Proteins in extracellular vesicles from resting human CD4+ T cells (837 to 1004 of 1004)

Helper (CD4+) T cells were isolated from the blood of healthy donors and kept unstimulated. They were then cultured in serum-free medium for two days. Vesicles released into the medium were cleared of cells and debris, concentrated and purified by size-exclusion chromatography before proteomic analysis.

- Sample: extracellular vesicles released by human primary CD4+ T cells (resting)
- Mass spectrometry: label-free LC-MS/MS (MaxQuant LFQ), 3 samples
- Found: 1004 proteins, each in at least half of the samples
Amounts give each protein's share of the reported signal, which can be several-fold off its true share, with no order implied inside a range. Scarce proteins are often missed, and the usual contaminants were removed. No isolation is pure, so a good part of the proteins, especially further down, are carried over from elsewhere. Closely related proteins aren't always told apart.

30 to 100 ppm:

| gene name | protein id | known location |
| --- | --- | --- |
| ADSS2 | P30520 | cytoplasm and mitochondrion |
| AHCYL1/AHCYL2 | O43865 | endoplasmic reticulum and cytoplasm |
| AIMP2 | Q13155 | cytoplasm and cytosol |
| ALDH16A1 | Q8IZ83 |  |
| ANP32E | Q9BTT0 | cytoplasm and nucleus |
| AP2M1 | Q96CW1 | cell membrane and membrane |
| APOBEC3G | Q9HC16 | cytoplasm and nucleus |
| ARCN1 | P48444 | cytoplasm and Golgi |
| ARHGAP9 | Q9BRR9 |  |
| CACYBP | Q9HB71 | nucleus and cytoplasm |
| CD36 | P16671 | cell membrane and membrane raft |
| CLIC4 | Q9Y696 | cytoplasm and cytoskeleton |
| COPE | O14579 | cytoplasm and Golgi |
| COPS2 | P61201 | cytoplasm and nucleus |
| CRLF3 | Q8IUI8 | cytoplasm |
| CYCS | P99999 | mitochondrion |
| DCPS | Q96C86 | cytoplasm and nucleus |
| DERA | Q9Y315 | cytoplasm and cytoplasmic granule |
| DNM1L | O00429 | cytoplasm and cytosol |
| DYNC1I2 | Q13409 | cytoplasm and cytoskeleton |
| DYNC1LI1 | Q9Y6G9 | cytoplasm and chromosome |
| ELOC | Q15369 | nucleus |
| EML4 | Q9HC35 | cytoplasm and cytoskeleton |
| EVI2A | P22794 | membrane |
| EVI2B | P34910 | membrane |
| FBL | P22087 | nucleus and nucleolus |
| FKBP4 | Q02790 | cytoplasm and cytosol |
| G3BP1 | Q13283 | cytoplasm and cytosol |
| GBP4 | Q96PP9 | Golgi and cytoplasm |
| GCN1 | Q92616 | cytoplasm |
| GLRX | P35754 | cytoplasm |
| GNAQ | P50148 | cell membrane and Golgi |
| GNLY | P22749 | secreted |
| HNRNPAB | Q99729 | nucleus and cytoplasm |
| HNRNPR | O43390 | nucleus and microsome |
| HPRT1 | P00492 | cytoplasm |
| HSPE1 | P61604 | mitochondrion |
| IFI16 | Q16666 | nucleus and cytoplasm |
| IFIT5 | Q13325 | cell projection and ruffle membrane |
| ITM2A | O43736 | membrane |
| KTN1 | Q86UP2 | endoplasmic reticulum |
| LSM2 | Q9Y333 | nucleus |
| MAPRE1 | Q15691 | cytoplasm and cytoskeleton |
| NSF | P46459 | cytoplasm |
| NT5E | P21589 | cell membrane |
| PDIA6 | Q15084 | endoplasmic reticulum and cell membrane |
| PGLS | O95336 | cytoplasm |
| PI4KA | P42356 | cytoplasm and cell membrane |
| PLEKHO2 | Q8TD55 |  |
| POLR2A | P24928 | nucleus and cytoplasm |
| PRMT5 | O14744 | cytoplasm and nucleus |
| PSMD5 | Q16401 |  |
| RAB21 | Q9UL25 | endoplasmic reticulum and Golgi |
| RCSD1 | Q6JBY9 |  |
| ROCK1 | Q13464 | cytoplasm and cytoskeleton |
| RPL38 | P63173 | cytoplasm |
| RPS21 | P63220 | cytoplasm and cytosol |
| RPS4Y1 | P22090 |  |
| SAR1A | Q9NR31 | endoplasmic reticulum and Golgi |
| SH3BP1/BARGIN | Q9Y3L3 | cell projection and cell junction |
| SMS | P52788 |  |
| SNRPA1 | P09661 | nucleus |
| SRSF3 | P84103 | nucleus and cytoplasm |
| STK4 | Q13043 | cytoplasm and nucleus |
| TARDBP | Q13148 | nucleus and cytoplasm |
| TNIK | Q9UKE5 | nucleus and cytoplasm |
| TNPO1 | Q92973 | cytoplasm and nucleus |
| TRA2B | P62995 | nucleus |
| TSG101 | Q99816 | cytoplasm and early endosome membrane |
| TSN | Q15631 | cytoplasm and nucleus |
| TTLL12 | Q14166 | cytoplasm and midbody |
| TXNL1 | O43396 | cytoplasm and nucleus |
| UBR4 | Q5T4S7 | cytoplasm and cytoskeleton |
| UROD | P06132 | cytoplasm and cytosol |
| XPNPEP1 | Q9NQW7 | cytoplasm and cytosol |
| YARS1 | P54577 | cytoplasm and nucleus |
| ZDHHC5 | Q9C0B5 | cell membrane and synapse |

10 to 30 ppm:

| gene | accession | known location |
| --- | --- | --- |
| ACP1 | P24666 | cytoplasm |
| ADCY7 | P51828 | membrane |
| ADD1 | P35611 | cytoplasm and cytoskeleton |
| ADRM1 | Q16186 | cytoplasm and nucleus |
| AP1B1 | Q10567 | Golgi and cytoplasmic vesicle |
| AP3D1 | O14617 | cytoplasm and Golgi |
| APBB1IP | Q7Z5R6 | cell membrane and cell projection |
| ARHGAP1 | Q07960 | cytoplasm |
| ARHGEF6 | Q15052 | cell projection and lamellipodium |
| ARMT1 | Q9H993 |  |
| ARRB2 | P32121 | cytoplasm and nucleus |
| ATP2B1 | P20020 | cell membrane and basolateral cell membrane |
| CCNY | Q8ND76 | cell membrane and nucleus |
| COPS4 | Q9BT78 | cytoplasm and nucleus |
| CRKL | P46109 |  |
| CRYZ | Q08257 | cytoplasm |
| CUL2 | Q13617 | nucleus |
| CYFIP1 | Q7L576 | cytoplasm and perinuclear region |
| DDT/DDTL | P30046 | cytoplasm |
| DTX3L | Q8TDB6 | cytoplasm and nucleus |
| EFR3A | Q14156 | cell membrane and cytoplasm |
| ELMO1 | Q92556 | cytoplasm and cell membrane |
| FNTA | P49354 |  |
| FRYL | O94915 |  |
| GFUS | Q13630 |  |
| GIMAP7 | Q8NHV1 | lipid droplet and cytoplasm |
| GMPPA | Q96IJ6 | cytoplasm |
| GOLPH3/GOLPH3L | Q9H4A6 | Golgi and mitochondrion |
| GRK2 | P25098 | cytoplasm and cell membrane |
| GSPT1/GSPT2 | P15170 |  |
| HAPLN3 | Q96S86 | secreted and extracellular space |
| HAT1 | O14929 | nucleus and mitochondrion |
| HNRNPA0 | Q13151 | nucleus |
| HSPA9 | P38646 | mitochondrion and nucleus |
| HTT | P42858 | cytoplasm and nucleus |
| HYOU1 | Q9Y4L1 | endoplasmic reticulum |
| ILF3 | Q12906 | nucleus and nucleolus |
| ITM2B | Q9Y287 | Golgi and cell membrane |
| KPNA2 | P52292 | cytoplasm and nucleus |
| LAMP2 | P13473 | lysosome and endosome membrane |
| LCP2 | Q13094 | cytoplasm |
| MAP2K1 | Q02750 | cytoplasm and cytoskeleton |
| MATR3 | P43243 | nucleus |
| ME2 | P23368 | mitochondrion |
| MTREX | P42285 | nucleus and nucleoplasm |
| NAPRT | Q6XQN6 | cytoplasm and cytosol |
| NECAP2 | Q9NVZ3 | cytoplasmic vesicle and clathrin-coated vesicle membrane |
| NOP2 | P46087 | nucleus and nucleolus |
| NOP58 | Q9Y2X3 | nucleus and nucleolus |
| PAFAH1B2 | P68402 | cytoplasm |
| PARP9 | Q8IXQ6 | cytoplasm and cytosol |
| PKN1 | Q16512 | cytoplasm and nucleus |
| PRKCQ/PRKCD | Q04759 | cytoplasm and cell membrane |
| PRRC1 | Q96M27 | Golgi and cytoplasm |
| PTPRE | P23469 | cell membrane and cytoplasm |
| PYCARD | Q9ULZ3 | cytoplasm and inflammasome |
| RPA3 | P35244 | nucleus |
| RPN2 | P04844 | endoplasmic reticulum |
| SAE1 | Q9UBE0 | nucleus |
| SBF1 | O95248 | cytoplasm and perinuclear region |
| SCRIB | Q14160 | cell membrane and cell junction |
| SEC23B | Q15437 | cytoplasmic vesicle and copii-coated vesicle membrane |
| SEC24C | P53992 | cytoplasmic vesicle and copii-coated vesicle membrane |
| SH3GLB1 | Q9Y371 | cytoplasm and Golgi |
| SKIC8 | Q9GZS3 | nucleus and cytoplasm |
| SLC4A7 | Q9Y6M7 | basolateral cell membrane and apical cell membrane |
| SNRPN/SNRPB | P63162 | nucleus |
| SRP19 | P09132 | cytoplasm and nucleus |
| SRP72 | O76094 | cytoplasm and endoplasmic reticulum |
| STAT2 | P52630 | cytoplasm and nucleus |
| SURF4 | O15260 | endoplasmic reticulum and Golgi |
| SWAP70 | Q9UH65 | cytoplasm and cell membrane |
| TBCD | Q9BTW9 | cell junction and tight junction |
| TM9SF2 | Q99805 | endosome membrane and Golgi |
| TNFAIP8L2 | Q6P589 | cytoplasm and nucleus |
| TNPO3 | Q9Y5L0 | nucleus and cytoplasm |
| TRIM21 | P19474 | cytoplasm and cytoplasmic vesicle |
| UBE2L6 | O14933 |  |
| UTRN | P46939 | postsynaptic cell membrane and cytoplasm |
| VBP1 | P61758 | cytoplasm and nucleus |
| VPS4B | O75351 | late endosome membrane |
| VTA1 | Q9NP79 | cytoplasm and endosome membrane |

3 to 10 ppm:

| gene | accession | known location |
| --- | --- | --- |
| CNOT1 | A5YKK6 | cytoplasm and p-body |
| EIF4G2 | P78344 |  |
| INF2 | Q27J81 | cytoplasm and perinuclear region |
| IPO11 | Q9UI26 | cytoplasm and nucleus |
| IPO4 | Q8TEX9 | cytoplasm and nucleus |
| MMS19 | Q96T76 | nucleus and cytoplasm |
| PARP14 | Q460N5 | nucleus and cytoplasm |
| VPS13C | Q709C8 | mitochondrion and lipid droplet |
| XPO5 | Q9HAV4 | nucleus and cytoplasm |